Sus scrofa NMRAL1 – NmrA-like family domain containing 1

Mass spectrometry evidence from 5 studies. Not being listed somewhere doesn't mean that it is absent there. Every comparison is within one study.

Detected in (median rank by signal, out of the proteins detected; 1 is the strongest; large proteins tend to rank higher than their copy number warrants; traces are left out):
• liver — no. 2000 of 5600 (1 study)
• endometrium — no. 2700 of 5100 (1 study)
• granulosa cells — no. 2700 of 4300 (1 study)
• left ventricle — no. 2900 of 5000 (1 study)
• caudate nucleus — no. 3100 of 5100 (1 study)
• right ventricle — no. 3100 of 5000 (1 study)
• left atrium — no. 3400 of 5200 (1 study)
• right atrium — no. 3400 of 5200 (1 study)